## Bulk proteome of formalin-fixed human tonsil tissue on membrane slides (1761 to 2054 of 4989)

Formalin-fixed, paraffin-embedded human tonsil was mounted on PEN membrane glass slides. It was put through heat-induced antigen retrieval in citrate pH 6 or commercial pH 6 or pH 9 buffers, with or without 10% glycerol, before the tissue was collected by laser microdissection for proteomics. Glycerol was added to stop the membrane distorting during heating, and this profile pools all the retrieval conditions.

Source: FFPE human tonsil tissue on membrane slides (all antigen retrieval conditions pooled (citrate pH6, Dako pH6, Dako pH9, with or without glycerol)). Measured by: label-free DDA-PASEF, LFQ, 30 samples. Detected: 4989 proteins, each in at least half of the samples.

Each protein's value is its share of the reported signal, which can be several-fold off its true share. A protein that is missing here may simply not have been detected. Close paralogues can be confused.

| gene | protein name | abundance (ppm) | seen in |
| --- | --- | --- | --- |
| APCS | Serum amyloid P-component | 97 | 30/30 |
| LANCL1 | Glutathione S-transferase LANCL1 | 97 | 30/30 |
| NDUFA10 | NADH dehydrogenase [ubiquinone] 1 alpha subcomplex subunit 10, mitochondrial | 97 | 30/30 |
| SRP68 | Signal recognition particle subunit SRP68 | 97 | 30/30 |
| RNF213 | E3 ubiquitin-protein ligase RNF213 | 97 | 30/30 |
| WASHC5 | WASH complex subunit 5 | 97 | 30/30 |
| ECHDC1 | Ethylmalonyl-CoA decarboxylase | 97 | 30/30 |
| ELF1 | ETS-related transcription factor Elf-1 | 97 | 30/30 |
| NAPRT | Nicotinate phosphoribosyltransferase | 97 | 30/30 |
| GPD2 | Glycerol-3-phosphate dehydrogenase, mitochondrial | 97 | 30/30 |
| DFFA | DNA fragmentation factor subunit alpha | 97 | 30/30 |
| DERA | Deoxyribose-phosphate aldolase | 96 | 30/30 |
| SEPTIN8 | Septin-8 | 96 | 30/30 |
| PCNP | PEST proteolytic signal-containing nuclear protein | 96 | 30/30 |
| ZC3H18 | Zinc finger CCCH domain-containing protein 18 | 96 | 30/30 |
| PPM1G | Protein phosphatase 1G | 96 | 30/30 |
| DENR | Density-regulated protein | 96 | 30/30 |
| SYNE3 | Nesprin-3 | 96 | 30/30 |
| EPN1 | Epsin-1 | 96 | 30/30 |
| MOB4 | MOB-like protein phocein | 96 | 30/30 |
| MAOB | Amine oxidase [flavin-containing] B | 96 | 30/30 |
| PSMF1 | Proteasome inhibitor PI31 subunit | 96 | 29/30 |
| SLC4A1 | Band 3 anion transport protein | 96 | 30/30 |
| GATAD2A | Transcriptional repressor p66-alpha | 96 | 30/30 |
| CTNNB1 | Catenin beta-1 | 95 | 30/30 |
| CD180 | CD180 antigen | 95 | 30/30 |
| RAVER1 | Ribonucleoprotein PTB-binding 1 | 95 | 30/30 |
| NAA50 | N-alpha-acetyltransferase 50 | 95 | 30/30 |
| VPS33A | Vacuolar protein sorting-associated protein 33A | 95 | 30/30 |
| EIF5 | Eukaryotic translation initiation factor 5 | 95 | 30/30 |
| SEC23IP | SEC23-interacting protein | 95 | 30/30 |
| RAB4B | Ras-related protein Rab-4B | 95 | 30/30 |
| LSM8 | U6 snRNA-associated Sm-like protein LSm8 | 95 | 28/30 |
| ATP2C1 | Calcium-transporting ATPase type 2C member 1 | 95 | 29/30 |
| UBR5 | E3 ubiquitin-protein ligase UBR5 | 94 | 30/30 |
| CAB39 | Calcium-binding protein 39 | 94 | 30/30 |
| TSG101 | Tumor susceptibility gene 101 protein | 94 | 30/30 |
| CTBP1 | C-terminal-binding protein 1 | 94 | 30/30 |
| STAT5A | Signal transducer and activator of transcription 5A | 94 | 30/30 |
| HS1BP3 | HCLS1-binding protein 3 | 94 | 30/30 |
| PDE12 | 2',5'-phosphodiesterase 12 | 94 | 30/30 |
| DHFR | Dihydrofolate reductase | 94 | 30/30 |
| CTCF | Transcriptional repressor CTCF | 94 | 30/30 |
| POLR2B | DNA-directed RNA polymerase II subunit RPB2 | 94 | 30/30 |
| MAP1S | Microtubule-associated protein 1S | 94 | 30/30 |
| RAB18 | Ras-related protein Rab-18 | 94 | 30/30 |
| PACS1 | Phosphofurin acidic cluster sorting protein 1 | 93 | 30/30 |
| CHTOP | Chromatin target of PRMT1 protein | 93 | 30/30 |
| PREB | Guanine nucleotide-exchange factor SEC12 | 93 | 30/30 |
| XPO7 | Exportin-7 | 93 | 30/30 |
| SPCS3 | Signal peptidase complex subunit 3 | 93 | 30/30 |
| PSMD7 | 26S proteasome non-ATPase regulatory subunit 7 | 93 | 30/30 |
| FARP1 | FERM, ARHGEF and pleckstrin domain-containing protein 1 | 93 | 30/30 |
| RPS15 | Small ribosomal subunit protein uS19 | 93 | 30/30 |
| GPS1 | COP9 signalosome complex subunit 1 | 93 | 30/30 |
| SLFN5 | Schlafen family member 5 | 93 | 30/30 |
| IST1 | IST1 homolog | 93 | 30/30 |
| RIGI | Antiviral innate immune response receptor RIG-I | 93 | 30/30 |
| LCN2 | Neutrophil gelatinase-associated lipocalin | 93 | 30/30 |
| UBXN4 | UBX domain-containing protein 4 | 93 | 30/30 |
| PPP5C | Serine/threonine-protein phosphatase 5 | 93 | 30/30 |
| PLEKHA2 | Pleckstrin homology domain-containing family A member 2 | 93 | 30/30 |
| PDCD5 | Programmed cell death protein 5 | 93 | 30/30 |
| MAT2B | Methionine adenosyltransferase 2 subunit beta | 93 | 30/30 |
| NCKAP1 | Nck-associated protein 1 | 93 | 30/30 |
| IGHV4-59/IGHV4-61/IGHV4-34/… | Immunoglobulin heavy variable 4-59 | 93 | 30/30 |
| FAM3C | Protein FAM3C | 93 | 30/30 |
| DCPS | m7GpppX diphosphatase | 92 | 30/30 |
| SERPINB8 | Serpin B8 | 92 | 30/30 |
| KYAT3 | Kynurenine--oxoglutarate transaminase 3 | 92 | 30/30 |
| PES1 | Pescadillo homolog | 92 | 30/30 |
| RPA3 | Replication protein A 14 kDa subunit | 92 | 30/30 |
| PTK2B | Protein-tyrosine kinase 2-beta | 92 | 30/30 |
| MYBBP1A | Myb-binding protein 1A | 92 | 30/30 |
| STK10 | Serine/threonine-protein kinase 10 | 92 | 30/30 |
| GFM1 | Elongation factor G, mitochondrial | 92 | 30/30 |
| PFDN6 | Prefoldin subunit 6 | 92 | 30/30 |
| GNPDA1 | Glucosamine-6-phosphate deaminase 1 | 92 | 30/30 |
| MBOAT7 | Membrane-bound acylglycerophosphatidylinositol O-acyltransferase MBOAT7 | 92 | 30/30 |
| NDUFA2 | NADH dehydrogenase [ubiquinone] 1 alpha subcomplex subunit 2 | 92 | 30/30 |
| FUBP3 | Far upstream element-binding protein 3 | 92 | 30/30 |
| CELF2 | CUGBP Elav-like family member 2 | 92 | 30/30 |
| HEBP1 | Heme-binding protein 1 | 92 | 30/30 |
| EPHX2 | Bifunctional epoxide hydrolase 2 | 92 | 30/30 |
| ARGLU1 | Arginine and glutamate-rich protein 1 | 92 | 30/30 |
| KLC1 | Kinesin light chain 1 | 92 | 30/30 |
| CBL | E3 ubiquitin-protein ligase CBL | 91 | 30/30 |
| NELFB | Negative elongation factor B | 91 | 30/30 |
| PALM2AKAP2 | PALM2-AKAP2 fusion protein | 91 | 30/30 |
| PSMB2 | Proteasome subunit beta type-2 | 91 | 30/30 |
| F8A1 | 40-kDa huntingtin-associated protein | 91 | 30/30 |
| NUCKS1 | Nuclear ubiquitous casein and cyclin-dependent kinase substrate 1 | 91 | 30/30 |
| ABI3 | ABI gene family member 3 | 91 | 30/30 |
| RABGGTA | Geranylgeranyl transferase type-2 subunit alpha | 91 | 30/30 |
| HACD3 | Very-long-chain (3R)-3-hydroxyacyl-CoA dehydratase 3 | 91 | 30/30 |
| BTF3 | Transcription factor BTF3 | 91 | 30/30 |
| CLIC4 | Chloride intracellular channel protein 4 | 91 | 30/30 |
| IL4I1 | L-amino-acid oxidase | 91 | 30/30 |
| LYPLA2 | Acyl-protein thioesterase 2 | 91 | 30/30 |
| RPS6KA3 | Ribosomal protein S6 kinase alpha-3 | 91 | 30/30 |
| SUPT6H | Transcription elongation factor SPT6 | 91 | 30/30 |
| GARS1 | Glycine--tRNA ligase | 91 | 30/30 |
| CAV1 | Caveolin-1 | 91 | 30/30 |
| CASP1 | Caspase-1 | 90 | 30/30 |
| TWF1 | Twinfilin-1 | 90 | 30/30 |
| GPX4 | Phospholipid hydroperoxide glutathione peroxidase GPX4 | 90 | 30/30 |
| ATP4A | Potassium-transporting ATPase alpha chain 1 | 90 | 30/30 |
| SRSF10 | Serine/arginine-rich splicing factor 10 | 90 | 30/30 |
| HEXB | Beta-hexosaminidase subunit beta | 90 | 30/30 |
| MLEC | Malectin | 90 | 30/30 |
| SGPL1 | Sphingosine-1-phosphate lyase 1 | 90 | 30/30 |
| ERLIN2 | Erlin-2 | 90 | 30/30 |
| PIP4K2A | Phosphatidylinositol 5-phosphate 4-kinase type-2 alpha | 90 | 30/30 |
| HCK | Tyrosine-protein kinase HCK | 90 | 30/30 |
| DUSP3 | Dual specificity protein phosphatase 3 | 90 | 30/30 |
| SUGT1 | Protein SGT1 homolog | 90 | 30/30 |
| PRKCD | Protein kinase C delta type | 90 | 30/30 |
| AIMP2 | Aminoacyl tRNA synthase complex-interacting multifunctional protein 2 | 90 | 30/30 |
| ARHGAP27 | Rho GTPase-activating protein 27 | 90 | 30/30 |
| TMEM63A | Mechanosensitive cation channel TMEM63A | 90 | 30/30 |
| KRT18 | Keratin, type I cytoskeletal 18 | 90 | 30/30 |
| OAS3 | 2'-5'-oligoadenylate synthase 3 | 90 | 30/30 |
| MBNL1 | Muscleblind-like protein 1 | 90 | 30/30 |
| GIMAP4 | GTPase IMAP family member 4 | 89 | 30/30 |
| GRPEL1 | GrpE protein homolog 1, mitochondrial | 89 | 30/30 |
| PRAF2 | PRA1 family protein 2 | 89 | 30/30 |
| MBD2 | Methyl-CpG-binding domain protein 2 | 89 | 30/30 |
| SCAF4 | SR-related and CTD-associated factor 4 | 89 | 30/30 |
| EIF3J | Eukaryotic translation initiation factor 3 subunit J | 89 | 30/30 |
| KRT7 | Keratin, type II cytoskeletal 7 | 89 | 30/30 |
| IGHV5-51 | Immunoglobulin heavy variable 5-51 | 89 | 30/30 |
| EBNA1BP2 | Probable rRNA-processing protein EBP2 | 89 | 30/30 |
| PRKD2 | Serine/threonine-protein kinase D2 | 89 | 30/30 |
| NMT1 | Glycylpeptide N-tetradecanoyltransferase 1 | 89 | 30/30 |
| CTSA | Lysosomal protective protein | 89 | 30/30 |
| NAT10 | RNA cytidine acetyltransferase | 89 | 30/30 |
| HIP1R | Huntingtin-interacting protein 1-related protein | 89 | 30/30 |
| NT5C3A | Cytosolic 5'-nucleotidase 3A | 89 | 30/30 |
| HIF1AN | Hypoxia-inducible factor 1-alpha inhibitor | 89 | 30/30 |
| OLFML1 | Olfactomedin-like protein 1 | 89 | 30/30 |
| ICAM3 | Intercellular adhesion molecule 3 | 89 | 30/30 |
| SBSN | Suprabasin | 89 | 30/30 |
| POR | NADPH--cytochrome P450 reductase | 88 | 30/30 |
| ZC3H4 | Zinc finger CCCH domain-containing protein 4 | 88 | 30/30 |
| OSBP | Oxysterol-binding protein 1 | 88 | 30/30 |
| ACADSB | Short/branched chain specific acyl-CoA dehydrogenase, mitochondrial | 88 | 30/30 |
| HSD17B11 | Estradiol 17-beta-dehydrogenase 11 | 88 | 30/30 |
| TIMM44 | Mitochondrial import inner membrane translocase subunit TIM44 | 88 | 30/30 |
| NDUFA9 | NADH dehydrogenase [ubiquinone] 1 alpha subcomplex subunit 9, mitochondrial | 88 | 30/30 |
| KNG1 | Kininogen-1 | 88 | 30/30 |
| TMED5 | Transmembrane emp24 domain-containing protein 5 | 88 | 30/30 |
| RBM17 | Splicing factor 45 | 88 | 30/30 |
| COL15A1 | Collagen alpha-1(XV) chain | 88 | 30/30 |
| COX7A2L | Cytochrome c oxidase subunit 7A2-like, mitochondrial | 88 | 30/30 |
| PALLD | Palladin | 88 | 30/30 |
| MORF4L1 | Mortality factor 4-like protein 1 | 88 | 30/30 |
| EIF1AX/EIF1AY | Eukaryotic translation initiation factor 1A, X-chromosomal | 88 | 30/30 |
| PITRM1 | Presequence protease, mitochondrial | 88 | 30/30 |
| WDR43 | WD repeat-containing protein 43 | 88 | 30/30 |
| ITGAM | Integrin alpha-M | 88 | 30/30 |
| IGLV3-25/IGLV3-27 | Immunoglobulin lambda variable 3-25 | 88 | 30/30 |
| AP1M1 | AP-1 complex subunit mu-1 | 88 | 30/30 |
| ASPN | Asporin | 88 | 30/30 |
| PSMD8 | 26S proteasome non-ATPase regulatory subunit 8 | 88 | 30/30 |
| NME3 | Nucleoside diphosphate kinase 3 | 87 | 30/30 |
| EPPK1 | Epiplakin | 87 | 30/30 |
| SRSF5 | Serine/arginine-rich splicing factor 5 | 87 | 30/30 |
| BCAS2 | Pre-mRNA-splicing factor SPF27 | 87 | 30/30 |
| NUDCD2 | NudC domain-containing protein 2 | 87 | 30/30 |
| XPNPEP1 | Xaa-Pro aminopeptidase 1 | 87 | 30/30 |
| KRAS | GTPase KRas | 87 | 30/30 |
| CUL3 | Cullin-3 | 87 | 30/30 |
| NUP107 | Nuclear pore complex protein Nup107 | 87 | 30/30 |
| DNM1L | Dynamin-1-like protein | 87 | 30/30 |
| PTPN11 | Tyrosine-protein phosphatase non-receptor type 11 | 87 | 30/30 |
| FIP1L1 | Pre-mRNA 3'-end-processing factor FIP1 | 86 | 30/30 |
| MX2 | Interferon-induced GTP-binding protein Mx2 | 86 | 30/30 |
| F2 | Prothrombin | 86 | 30/30 |
| PDLIM7 | PDZ and LIM domain protein 7 | 86 | 30/30 |
| TRMT10C | tRNA methyltransferase 10 homolog C | 86 | 30/30 |
| IMPA1 | Inositol monophosphatase 1 | 86 | 30/30 |
| PON1 | Serum paraoxonase/arylesterase 1 | 86 | 30/30 |
| AP3B1 | AP-3 complex subunit beta-1 | 86 | 30/30 |
| NFATC2 | Nuclear factor of activated T-cells, cytoplasmic 2 | 86 | 30/30 |
| NCK1 | SH2/SH3 adapter protein NCK1 | 86 | 30/30 |
| PPM1B | Protein phosphatase 1B | 86 | 30/30 |
| TFRC | Transferrin receptor protein 1 | 86 | 30/30 |
| SKIC8 | Superkiller complex protein 8 | 86 | 30/30 |
| KIF2A | Kinesin-like protein KIF2A | 86 | 30/30 |
| TBL1XR1 | F-box-like/WD repeat-containing protein TBL1XR1 | 86 | 30/30 |
| CD19 | B-lymphocyte antigen CD19 | 86 | 30/30 |
| PLCD1 | 1-phosphatidylinositol 4,5-bisphosphate phosphodiesterase delta-1 | 85 | 30/30 |
| CYC1 | Cytochrome c1, heme protein, mitochondrial | 85 | 30/30 |
| RAP2C | Ras-related protein Rap-2c | 85 | 30/30 |
| PRPF31 | U4/U6 small nuclear ribonucleoprotein Prp31 | 85 | 30/30 |
| ZNF185 | Zinc finger protein 185 | 85 | 30/30 |
| U2SURP | U2 snRNP-associated SURP motif-containing protein | 85 | 30/30 |
| CUTC | Copper homeostasis protein cutC homolog | 85 | 30/30 |
| FRG1 | Protein FRG1 | 85 | 30/30 |
| GSDMD | Gasdermin-D | 85 | 30/30 |
| GSTT1 | Glutathione S-transferase theta-1 | 84 | 30/30 |
| SIPA1 | Signal-induced proliferation-associated protein 1 | 84 | 30/30 |
| ARF6 | ADP-ribosylation factor 6 | 84 | 30/30 |
| KTN1 | Kinectin | 84 | 30/30 |
| GIT1 | ARF GTPase-activating protein GIT1 | 84 | 30/30 |
| SNX18 | Sorting nexin-18 | 84 | 30/30 |
| KRT73/KRT71 | Keratin, type II cytoskeletal 73 | 84 | 30/30 |
| CASP3 | Caspase-3 | 84 | 30/30 |
| SMAD2 | Mothers against decapentaplegic homolog 2 | 84 | 30/30 |
| LRBA | Lipopolysaccharide-responsive and beige-like anchor protein | 84 | 30/30 |
| TBCA | Tubulin-specific chaperone A | 84 | 30/30 |
| OPA1 | Dynamin-like GTPase OPA1, mitochondrial | 84 | 30/30 |
| UFL1 | E3 UFM1-protein ligase 1 | 84 | 30/30 |
| IGF2R | Cation-independent mannose-6-phosphate receptor | 84 | 30/30 |
| CEACAM1 | Cell adhesion molecule CEACAM1 | 84 | 30/30 |
| RER1 | Protein RER1 | 84 | 30/30 |
| OAS2 | 2'-5'-oligoadenylate synthase 2 | 84 | 30/30 |
| TP53BP1 | TP53-binding protein 1 | 84 | 30/30 |
| UGDH | UDP-glucose 6-dehydrogenase | 84 | 30/30 |
| METTL16 | RNA N(6)-adenosine-methyltransferase METTL16 | 84 | 30/30 |
| IK | Protein Red | 84 | 30/30 |
| PPP4R2 | Serine/threonine-protein phosphatase 4 regulatory subunit 2 | 84 | 30/30 |
| VRK1 | Serine/threonine-protein kinase VRK1 | 83 | 30/30 |
| NUP98 | Nuclear pore complex protein Nup98-Nup96 | 83 | 30/30 |
| TRAPPC4 | Trafficking protein particle complex subunit 4 | 83 | 30/30 |
| DCTPP1 | dCTP pyrophosphatase 1 | 83 | 30/30 |
| CCDC9 | Coiled-coil domain-containing protein 9 | 83 | 30/30 |
| ATXN10 | Ataxin-10 | 83 | 30/30 |
| ANXA9 | Annexin A9 | 83 | 30/30 |
| MALT1 | Mucosa-associated lymphoid tissue lymphoma translocation protein 1 | 83 | 30/30 |
| USP39 | Ubiquitin carboxyl-terminal hydrolase 39 | 83 | 30/30 |
| TPP2 | Tripeptidyl-peptidase 2 | 82 | 30/30 |
| COPS4 | COP9 signalosome complex subunit 4 | 82 | 30/30 |
| UBQLN2 | Ubiquilin-2 | 82 | 30/30 |
| GRWD1 | Glutamate-rich WD repeat-containing protein 1 | 82 | 30/30 |
| VPS33B | Vacuolar protein sorting-associated protein 33B | 82 | 30/30 |
| AP3D1 | AP-3 complex subunit delta-1 | 82 | 30/30 |
| RASAL3 | RAS protein activator like-3 | 82 | 30/30 |
| GMIP | GEM-interacting protein | 82 | 30/30 |
| OSGEP | tRNA N6-adenosine threonylcarbamoyltransferase | 82 | 30/30 |
| AP2M1 | AP-2 complex subunit mu | 82 | 30/30 |
| LAMB1 | Laminin subunit beta-1 | 82 | 30/30 |
| PTBP3 | Polypyrimidine tract-binding protein 3 | 81 | 30/30 |
| OSBPL8 | Oxysterol-binding protein-related protein 8 | 81 | 30/30 |
| RAD50 | DNA repair protein RAD50 | 81 | 30/30 |
| NDUFB11 | NADH dehydrogenase [ubiquinone] 1 beta subcomplex subunit 11, mitochondrial | 81 | 30/30 |
| CPT1A | Carnitine O-palmitoyltransferase 1, liver isoform | 81 | 30/30 |
| LAMA5 | Laminin subunit alpha-5 | 81 | 30/30 |
| PTPN23 | Tyrosine-protein phosphatase non-receptor type 23 | 81 | 30/30 |
| ANKRD44 | Serine/threonine-protein phosphatase 6 regulatory ankyrin repeat subunit B | 81 | 30/30 |
| SUMO1 | Small ubiquitin-related modifier 1 | 81 | 30/30 |
| AFG3L2 | Mitochondrial inner membrane m-AAA protease component AFG3L2 | 81 | 30/30 |
| SLK | STE20-like serine/threonine-protein kinase | 81 | 30/30 |
| PFN3 | Profilin-3 | 81 | 30/30 |
| CD14 | Monocyte differentiation antigen CD14 | 81 | 30/30 |
| IRAG2 | Inositol 1,4,5-triphosphate receptor associated 2 | 81 | 30/30 |
| TRAF3IP3 | TRAF3-interacting JNK-activating modulator | 81 | 30/30 |
| RBM34 | RNA-binding protein 34 | 81 | 30/30 |
| GSS | Glutathione synthetase | 81 | 30/30 |
| FAM151A | Protein FAM151A | 81 | 30/30 |
| STX12 | Syntaxin-12 | 81 | 30/30 |
| SIT1 | Signaling threshold-regulating transmembrane adapter 1 | 81 | 30/30 |
| MTREX | Exosome RNA helicase MTR4 | 81 | 30/30 |
| COL12A1 | Collagen alpha-1(XII) chain | 81 | 30/30 |
| SMARCE1 | SWI/SNF-related matrix-associated actin-dependent regulator of chromatin subfamily E member 1 | 81 | 30/30 |
| PTGR1 | Prostaglandin reductase 1 | 80 | 30/30 |
| NOLC1 | Nucleolar and coiled-body phosphoprotein 1 | 80 | 30/30 |
| HSD17B12 | Very-long-chain 3-oxoacyl-CoA reductase | 80 | 30/30 |
| IPO7 | Importin-7 | 80 | 30/30 |
| DBN1 | Drebrin | 80 | 30/30 |
| PMM2 | Phosphomannomutase 2 | 80 | 30/30 |
| LEMD3 | Inner nuclear membrane protein Man1 | 80 | 30/30 |
| JPT2 | Jupiter microtubule associated homolog 2 | 80 | 30/30 |
| ACSF3 | Malonate--CoA ligase ACSF3, mitochondrial | 80 | 30/30 |
| PFDN4 | Prefoldin subunit 4 | 80 | 30/30 |
| COASY | Bifunctional coenzyme A synthase | 80 | 30/30 |
| ZC3H15 | Zinc finger CCCH domain-containing protein 15 | 80 | 30/30 |
| EXOSC4 | Exosome complex component RRP41 | 80 | 30/30 |
| SPINK5 | Serine protease inhibitor Kazal-type 5 | 80 | 30/30 |
| TXNDC12 | Thioredoxin domain-containing protein 12 | 80 | 30/30 |
| PLRG1 | Pleiotropic regulator 1 | 80 | 30/30 |
| DMXL1 | DmX-like protein 1 | 80 | 30/30 |
| GTPBP4 | GTP-binding protein 4 | 80 | 30/30 |
| MRE11 | Double-strand break repair protein MRE11 | 80 | 30/30 |
| CUL4B | Cullin-4B | 79 | 30/30 |
| EEA1 | Early endosome antigen 1 | 79 | 30/30 |
| ADAM10 | Disintegrin and metalloproteinase domain-containing protein 10 | 79 | 30/30 |
| VWA5A | von Willebrand factor A domain-containing protein 5A | 79 | 30/30 |
| NELFA | Negative elongation factor A | 79 | 30/30 |
| CYP2S1 | Cytochrome P450 2S1 | 79 | 30/30 |
| RNMT | mRNA cap guanine-N(7) methyltransferase | 79 | 30/30 |
| ABCD3 | ATP-binding cassette sub-family D member 3 | 79 | 30/30 |
| VTA1 | Vacuolar protein sorting-associated protein VTA1 homolog | 79 | 30/30 |
| UROD | Uroporphyrinogen decarboxylase | 79 | 30/30 |